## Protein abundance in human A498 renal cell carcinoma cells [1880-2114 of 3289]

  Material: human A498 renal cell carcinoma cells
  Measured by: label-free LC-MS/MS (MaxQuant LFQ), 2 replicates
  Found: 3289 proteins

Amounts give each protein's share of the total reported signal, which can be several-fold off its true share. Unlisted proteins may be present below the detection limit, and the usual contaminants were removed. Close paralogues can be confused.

| symbol | description | share (ppm) | seen in |
| --- | --- | --- | --- |
| NUP43 | Nucleoporin Nup43 | 27 | 2/2 |
| NUBP2 | Cytosolic Fe-S cluster assembly factor NUBP2 | 27 | 2/2 |
| ATP5F1EP2/ATP5F1E | ATP synthase subunit epsilon-like protein, mitochondrial | 27 | 2/2 |
| COPG2 | Coatomer subunit gamma-2 | 27 | 2/2 |
| ARFGEF1 | Brefeldin A-inhibited guanine nucleotide-exchange protein 1 | 27 | 2/2 |
| ADI1 | Acireductone dioxygenase | 27 | 2/2 |
| NUP35 | Nucleoporin NUP35 | 27 | 2/2 |
| GOLGA2 | Golgin subfamily A member 2 | 27 | 2/2 |
| BMS1 | Ribosome biogenesis protein BMS1 homolog | 27 | 2/2 |
| KEAP1 | Kelch-like ECH-associated protein 1 | 27 | 2/2 |
| PPP4C | Serine/threonine-protein phosphatase 4 catalytic subunit | 27 | 2/2 |
| ATP6V1H | V-type proton ATPase subunit H | 27 | 2/2 |
| AIP | AH receptor-interacting protein | 27 | 2/2 |
| ECE1 | Endothelin-converting enzyme 1 | 27 | 2/2 |
| SMARCC1 | SWI/SNF complex subunit SMARCC1 | 27 | 2/2 |
| NOL11 | Nucleolar protein 11 | 27 | 2/2 |
| STXBP3 | Syntaxin-binding protein 3 | 27 | 2/2 |
| NUP107 | Nuclear pore complex protein Nup107 | 27 | 2/2 |
| NDUFS6 | NADH dehydrogenase [ubiquinone] iron-sulfur protein 6, mitochondrial | 27 | 2/2 |
| HACD3 | Very-long-chain (3R)-3-hydroxyacyl-CoA dehydratase 3 | 27 | 2/2 |
| CHTOP | Chromatin target of PRMT1 protein | 27 | 2/2 |
| PPP3CA/PPP3CC | Protein phosphatase 3 catalytic subunit alpha | 27 | 2/2 |
| DNAJA3 | DnaJ homolog subfamily A member 3, mitochondrial | 26 | 2/2 |
| APOE | Apolipoprotein E | 26 | 2/2 |
| CDK6 | Cyclin-dependent kinase 6 | 26 | 2/2 |
| HMGN1 | Non-histone chromosomal protein HMG-14 | 26 | 2/2 |
| PELP1 | Proline-, glutamic acid- and leucine-rich protein 1 | 26 | 2/2 |
| ACOT13 | Acyl-coenzyme A thioesterase 13 | 26 | 2/2 |
| DCTN4 | Dynactin subunit 4 | 26 | 2/2 |
| CAP2 | Adenylyl cyclase-associated protein 2 | 26 | 2/2 |
| SETD7 | Histone-lysine N-methyltransferase SETD7 | 26 | 2/2 |
| TSPAN13/TSPAN31 | Tetraspanin-13 | 26 | 2/2 |
| NDUFV2 | NADH dehydrogenase [ubiquinone] flavoprotein 2, mitochondrial | 26 | 2/2 |
| FGF2 | Fibroblast growth factor 2 | 26 | 2/2 |
| BAX | Apoptosis regulator BAX | 26 | 2/2 |
| GABARAPL2 | Gamma-aminobutyric acid receptor-associated protein-like 2 | 26 | 2/2 |
| PFDN1 | Prefoldin subunit 1 | 26 | 1/2 |
| TIPRL | TIP41-like protein | 26 | 2/2 |
| PXDN | Peroxidasin homolog | 26 | 2/2 |
| GALE | UDP-glucose 4-epimerase | 26 | 2/2 |
| GNS | N-acetylglucosamine-6-sulfatase | 26 | 2/2 |
| MEAK7 | MTOR-associated protein MEAK7 | 26 | 2/2 |
| MEMO1 | Protein MEMO1 | 26 | 2/2 |
| LPXN | Leupaxin | 26 | 2/2 |
| RPL7L1 | Ribosomal protein uL30-like | 26 | 2/2 |
| PREP | Prolyl endopeptidase | 26 | 2/2 |
| RAB11FIP5 | Rab11 family-interacting protein 5 | 26 | 2/2 |
| METTL1 | tRNA (guanine-N(7)-)-methyltransferase | 26 | 2/2 |
| NIF3L1 | NIF3-like protein 1 | 26 | 2/2 |
| ADNP | Activity-dependent neuroprotector homeobox protein | 26 | 2/2 |
| USP15 | Ubiquitin carboxyl-terminal hydrolase 15 | 26 | 2/2 |
| MTX2 | Metaxin-2 | 26 | 2/2 |
| SRSF10/SRSF12 | Serine/arginine-rich splicing factor 10 | 25 | 2/2 |
| SLK | STE20-like serine/threonine-protein kinase | 25 | 2/2 |
| TPX2 | Targeting protein for Xklp2 | 25 | 2/2 |
| NHLRC2 | NHL repeat-containing protein 2 | 25 | 2/2 |
| PMVK | Phosphomevalonate kinase | 25 | 2/2 |
| HECTD1 | E3 ubiquitin-protein ligase HECTD1 | 25 | 2/2 |
| LAMTOR2 | Ragulator complex protein LAMTOR2 | 25 | 2/2 |
| PTK2/PTK2B | Focal adhesion kinase 1 | 25 | 2/2 |
| CD2AP | CD2-associated protein | 25 | 2/2 |
| AAK1 | AP2-associated protein kinase 1 | 25 | 2/2 |
| SLTM | SAFB-like transcription modulator | 25 | 2/2 |
| SMYD5 | Protein-lysine N-trimethyltransferase SMYD5 | 25 | 2/2 |
| HGH1 | Protein HGH1 homolog | 25 | 2/2 |
| SRP54 | Signal recognition particle subunit SRP54 | 25 | 2/2 |
| TNIP1 | TNFAIP3-interacting protein 1 | 25 | 2/2 |
| COPS8 | COP9 signalosome complex subunit 8 | 25 | 2/2 |
| LYAR | Cell growth-regulating nucleolar protein | 25 | 2/2 |
| GNPNAT1 | Glucosamine 6-phosphate N-acetyltransferase | 25 | 2/2 |
| ARL6IP5 | PRA1 family protein 3 | 25 | 2/2 |
| UTP15 | U3 small nucleolar RNA-associated protein 15 homolog | 25 | 2/2 |
| STXBP2 | Syntaxin-binding protein 2 | 25 | 2/2 |
| NDUFA9 | NADH dehydrogenase [ubiquinone] 1 alpha subcomplex subunit 9, mitochondrial | 25 | 2/2 |
| CRYBG1 | Beta/gamma crystallin domain-containing protein 1 | 25 | 2/2 |
| SLC25A22/SLC25A18 | Mitochondrial glutamate carrier 1 | 25 | 2/2 |
| PDCD11 | Protein RRP5 homolog | 25 | 2/2 |
| BROX | BRO1 domain-containing protein BROX | 25 | 2/2 |
| CTSZ | Cathepsin Z | 25 | 2/2 |
| MKI67 | Proliferation marker protein Ki-67 | 25 | 2/2 |
| ILVBL | 2-hydroxyacyl-CoA lyase 2 | 25 | 2/2 |
| CISD2 | CDGSH iron-sulfur domain-containing protein 2 | 25 | 2/2 |
| TXN2 | Thioredoxin, mitochondrial | 25 | 2/2 |
| MT-CO2 | Cytochrome c oxidase subunit 2 | 25 | 1/2 |
| PQBP1 | Polyglutamine-binding protein 1 | 25 | 2/2 |
| CELF1 | CUGBP Elav-like family member 1 | 24 | 1/2 |
| CD47 | Leukocyte surface antigen CD47 | 24 | 1/2 |
| SCFD1 | Sec1 family domain-containing protein 1 | 24 | 2/2 |
| TCERG1/TCERG1L | Transcription elongation regulator 1 | 24 | 2/2 |
| AP1S1 | AP-1 complex subunit sigma-1A | 24 | 2/2 |
| FAM98B | Protein FAM98B | 24 | 2/2 |
| SH2D4A | SH2 domain-containing protein 4A | 24 | 2/2 |
| DCAF13 | DDB1- and CUL4-associated factor 13 | 24 | 2/2 |
| PTPRJ | Receptor-type tyrosine-protein phosphatase eta | 24 | 2/2 |
| EMC2 | ER membrane protein complex subunit 2 | 24 | 2/2 |
| TRMT10C | tRNA methyltransferase 10 homolog C | 24 | 2/2 |
| SCP2 | Sterol carrier protein 2 | 24 | 2/2 |
| SUMF2 | Inactive C-alpha-formylglycine-generating enzyme 2 | 24 | 2/2 |
| EXOSC7 | Exosome complex component RRP42 | 24 | 2/2 |
| MYL9 | Myosin regulatory light polypeptide 9 | 24 | 1/2 |
| PSMB9 | Proteasome subunit beta type-9 | 24 | 2/2 |
| PRPSAP1 | Phosphoribosyl pyrophosphate synthase-associated protein 1 | 24 | 2/2 |
| NLE1 | Notchless protein homolog 1 | 24 | 2/2 |
| Q6ZSR9 | Uncharacterized protein FLJ45252 | 24 | 2/2 |
| KPNA3 | Importin subunit alpha-4 | 24 | 2/2 |
| TRIP12 | E3 ubiquitin-protein ligase TRIP12 | 24 | 2/2 |
| PPP3R1 | Calcineurin subunit B type 1 | 24 | 2/2 |
| CDC123 | Translation initiation factor eIF2 assembly protein | 24 | 2/2 |
| POLR1G | DNA-directed RNA polymerase I subunit RPA34 | 24 | 2/2 |
| NRBP1 | Nuclear receptor-binding protein | 24 | 2/2 |
| SNX6/SNX32 | Sorting nexin-6 | 24 | 2/2 |
| CD2BP2 | CD2 antigen cytoplasmic tail-binding protein 2 | 24 | 2/2 |
| RMDN1 | Regulator of microtubule dynamics protein 1 | 23 | 2/2 |
| MRPL46 | Large ribosomal subunit protein mL46 | 23 | 2/2 |
| MFF | Mitochondrial fission factor | 23 | 2/2 |
| PELO | Protein pelota homolog | 23 | 2/2 |
| TCF25 | Ribosome quality control complex subunit TCF25 | 23 | 2/2 |
| PRPF3 | U4/U6 small nuclear ribonucleoprotein Prp3 | 23 | 2/2 |
| COPS7A | COP9 signalosome complex subunit 7a | 23 | 2/2 |
| GBP1/GBP3 | Guanylate-binding protein 1 | 23 | 2/2 |
| CAB39 | Calcium-binding protein 39 | 23 | 2/2 |
| PPP6R3 | Serine/threonine-protein phosphatase 6 regulatory subunit 3 | 23 | 2/2 |
| FXR2 | RNA-binding protein FXR2 | 23 | 2/2 |
| UTP4 | U3 small nucleolar RNA-associated protein 4 homolog | 23 | 2/2 |
| PTTG1IP | Pituitary tumor-transforming gene 1 protein-interacting protein | 23 | 2/2 |
| MRPL37 | Large ribosomal subunit protein mL37 | 23 | 2/2 |
| PRKCI | Protein kinase C iota type | 23 | 2/2 |
| DERA | Deoxyribose-phosphate aldolase | 23 | 2/2 |
| UPP1 | Uridine phosphorylase 1 | 23 | 2/2 |
| CIAO2B | Cytosolic iron-sulfur assembly component 2B | 23 | 2/2 |
| RSU1 | Ras suppressor protein 1 | 23 | 2/2 |
| MRPL4 | Large ribosomal subunit protein uL4m | 23 | 2/2 |
| EPN1/EPN3 | Epsin-1 | 23 | 2/2 |
| CLPX | ATP-dependent clpX-like chaperone, mitochondrial | 23 | 2/2 |
| PRKACB | cAMP-dependent protein kinase catalytic subunit beta | 23 | 2/2 |
| PPP1R7 | Protein phosphatase 1 regulatory subunit 7 | 23 | 2/2 |
| RAD23A | UV excision repair protein RAD23 homolog A | 23 | 2/2 |
| ARHGEF7 | Rho guanine nucleotide exchange factor 7 | 23 | 2/2 |
| CLPP | ATP-dependent Clp protease proteolytic subunit, mitochondrial | 23 | 2/2 |
| GUK1 | Guanylate kinase | 23 | 2/2 |
| TTC4 | Tetratricopeptide repeat protein 4 | 23 | 2/2 |
| SNX9 | Sorting nexin-9 | 23 | 2/2 |
| POLR2C | DNA-directed RNA polymerase II subunit RPB3 | 23 | 2/2 |
| OGFOD1 | Prolyl 3-hydroxylase OGFOD1 | 23 | 2/2 |
| WDR91 | WD repeat-containing protein 91 | 23 | 2/2 |
| SART1 | U4/U6.U5 tri-snRNP-associated protein 1 | 22 | 2/2 |
| DNAJB4 | DnaJ homolog subfamily B member 4 | 22 | 2/2 |
| CTNNBL1 | Beta-catenin-like protein 1 | 22 | 2/2 |
| TIGAR | Fructose-2,6-bisphosphatase TIGAR | 22 | 2/2 |
| HS1BP3 | HCLS1-binding protein 3 | 22 | 2/2 |
| FIP1L1 | Pre-mRNA 3'-end-processing factor FIP1 | 22 | 2/2 |
| VAC14 | Protein VAC14 homolog | 22 | 2/2 |
| PUS7 | Pseudouridylate synthase 7 homolog | 22 | 2/2 |
| SYPL1 | Synaptophysin-like protein 1 | 22 | 1/2 |
| TOLLIP | Toll-interacting protein | 22 | 1/2 |
| SYNGR2 | Synaptogyrin-2 | 22 | 2/2 |
| AGRN | Agrin | 22 | 2/2 |
| ERAP2 | Endoplasmic reticulum aminopeptidase 2 | 22 | 2/2 |
| MAD2L1 | Mitotic spindle assembly checkpoint protein MAD2A | 22 | 2/2 |
| PDCL3 | Phosducin-like protein 3 | 22 | 2/2 |
| SRRM1 | Serine/arginine repetitive matrix protein 1 | 22 | 2/2 |
| SLC25A1 | Tricarboxylate transport protein, mitochondrial | 22 | 2/2 |
| GSK3B | Glycogen synthase kinase-3 beta | 22 | 2/2 |
| PICALM | Phosphatidylinositol-binding clathrin assembly protein | 22 | 2/2 |
| SNX8 | Sorting nexin-8 | 22 | 2/2 |
| PPP1CC | Serine/threonine-protein phosphatase PP1-gamma catalytic subunit | 22 | 1/2 |
| CLNS1A | Methylosome subunit pICln | 22 | 2/2 |
| TRIR | Telomerase RNA component interacting RNase | 22 | 2/2 |
| MRPS9 | Small ribosomal subunit protein uS9m | 22 | 2/2 |
| NUMA1 | Nuclear mitotic apparatus protein 1 | 22 | 2/2 |
| GOSR1 | Golgi SNAP receptor complex member 1 | 22 | 2/2 |
| PSMG2 | Proteasome assembly chaperone 2 | 22 | 2/2 |
| SH3BGRL | Adapter SH3BGRL | 22 | 2/2 |
| NUCB1 | Nucleobindin-1 | 22 | 2/2 |
| ATG3 | Ubiquitin-like-conjugating enzyme ATG3 | 22 | 2/2 |
| PALS2 | Protein PALS2 | 22 | 2/2 |
| ZNF622 | Cytoplasmic 60S subunit biogenesis factor ZNF622 | 22 | 2/2 |
| NIT1 | Deaminated glutathione amidase | 22 | 2/2 |
| MRPS7 | Small ribosomal subunit protein uS7m | 22 | 2/2 |
| SKIC3 | Superkiller complex protein 3 | 22 | 2/2 |
| HIP1 | Huntingtin-interacting protein 1 | 21 | 2/2 |
| WDR18 | WD repeat-containing protein 18 | 21 | 2/2 |
| STX7 | Syntaxin-7 | 21 | 2/2 |
| CD151 | CD151 antigen | 21 | 1/2 |
| PRMT3 | Protein arginine N-methyltransferase 3 | 21 | 2/2 |
| SPCS3 | Signal peptidase complex subunit 3 | 21 | 1/2 |
| SORBS3 | Vinexin | 21 | 2/2 |
| SAP18 | Histone deacetylase complex subunit SAP18 | 21 | 2/2 |
| UBE2S | Ubiquitin-conjugating enzyme E2 S | 21 | 2/2 |
| SCO1 | Protein SCO1 homolog, mitochondrial | 21 | 2/2 |
| CD99 | CD99 antigen | 21 | 2/2 |
| NUP188 | Nucleoporin NUP188 | 21 | 2/2 |
| FERMT2 | Fermitin family homolog 2 | 21 | 2/2 |
| NSA2 | Ribosome biogenesis protein NSA2 homolog | 21 | 2/2 |
| KCTD5 | BTB/POZ domain-containing protein KCTD5 | 21 | 2/2 |
| HMGN2/HMGN3 | Non-histone chromosomal protein HMG-17 | 21 | 2/2 |
| SCYL1 | N-terminal kinase-like protein | 21 | 2/2 |
| SPPL2A | Signal peptide peptidase-like 2A | 21 | 2/2 |
| NBR1 | Next to BRCA1 gene 1 protein | 21 | 2/2 |
| ADPRS | ADP-ribosylhydrolase ARH3 | 21 | 2/2 |
| TP53BP2/PPP1R13B | Apoptosis-stimulating of p53 protein 2 | 21 | 2/2 |
| EPS15L1 | Epidermal growth factor receptor substrate 15-like 1 | 21 | 2/2 |
| NOP16 | Nucleolar protein 16 | 21 | 2/2 |
| CORO7/PAM16 | Coronin-7 | 21 | 2/2 |
| TTN | Titin | 21 | 1/2 |
| PSME3IP1 | PSME3-interacting protein | 21 | 2/2 |
| ELP1 | Elongator complex protein 1 | 21 | 2/2 |
| RFC3 | Replication factor C subunit 3 | 21 | 2/2 |
| IKBIP | Inhibitor of nuclear factor kappa-B kinase-interacting protein | 21 | 2/2 |
| DUSP12 | Dual specificity protein phosphatase 12 | 21 | 2/2 |
| ZRANB2 | Zinc finger Ran-binding domain-containing protein 2 | 21 | 2/2 |
| RTF2 | Replication termination factor 2 | 21 | 2/2 |
| COASY | Bifunctional coenzyme A synthase | 21 | 2/2 |
| ASF1A | Histone chaperone ASF1A | 20 | 2/2 |
| REEP5 | Receptor expression-enhancing protein 5 | 20 | 2/2 |
| SCRN2 | Secernin-2 | 20 | 2/2 |
| CRAT | Carnitine O-acetyltransferase | 20 | 2/2 |
| LSG1 | Large subunit GTPase 1 homolog | 20 | 2/2 |
| C12orf57 | Protein C10 | 20 | 2/2 |
| RIPOR1 | Rho family-interacting cell polarization regulator 1 | 20 | 2/2 |
| GNAI1 | Guanine nucleotide-binding protein G(i) subunit alpha-1 | 20 | 2/2 |
| FECH | Ferrochelatase, mitochondrial | 20 | 2/2 |
| POLR2E | DNA-directed RNA polymerases I, II, and III subunit RPABC1 | 20 | 2/2 |
| KIF11 | Kinesin-like protein KIF11 | 20 | 2/2 |
| SMARCC2 | SWI/SNF complex subunit SMARCC2 | 20 | 2/2 |
| SCAMP1 | Secretory carrier-associated membrane protein 1 | 20 | 2/2 |
| TIMM9 | Mitochondrial import inner membrane translocase subunit Tim9 | 20 | 2/2 |
| CUTA | Protein CutA | 20 | 1/2 |
| TNFAIP2 | Tumor necrosis factor alpha-induced protein 2 | 20 | 2/2 |
| ARFGAP3 | ADP-ribosylation factor GTPase-activating protein 3 | 20 | 2/2 |
| SLC35B2 | Adenosine 3'-phospho 5'-phosphosulfate transporter 1 | 20 | 2/2 |
| SCARB1 | Scavenger receptor class B member 1 | 20 | 2/2 |
| PPAT | Amidophosphoribosyltransferase | 20 | 2/2 |
| VPS4A/FIGNL1 | Vacuolar protein sorting-associated protein 4A | 20 | 2/2 |
| RAB8A | Ras-related protein Rab-8A | 20 | 2/2 |